Title: Ixodes ricinus A0A0K8R849 – putative mitochondrial import inner membrane transloc

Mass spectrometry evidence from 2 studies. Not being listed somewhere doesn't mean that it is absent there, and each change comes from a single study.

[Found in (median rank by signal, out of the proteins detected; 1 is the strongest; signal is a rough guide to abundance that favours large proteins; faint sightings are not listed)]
midgut [#250 of 740 (2 studies, 93 to 400)]

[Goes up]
midgut of adult female Ixodes ricinus ticks; 4 days after detachment vs unfed: 2.4× (n=3)
midgut of adult female Ixodes ricinus ticks; 6 days after detachment vs unfed: 1.6× (n=3)